== Proteasome 26S subunit, non-ATPase 11 (PSMD11), Oryctolagus cuniculus ==

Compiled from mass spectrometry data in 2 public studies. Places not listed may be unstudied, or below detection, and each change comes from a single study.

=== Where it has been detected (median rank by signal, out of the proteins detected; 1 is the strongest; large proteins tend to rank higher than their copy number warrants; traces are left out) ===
* heart left ventricle: rank 540 of 4300 (1 study)
* liver (Oryctolagus cuniculus with Rabbit haemorrhagic disease virus): rank 340 of 1200 (1 study)
* liver: rank 570 of 1100 (1 study)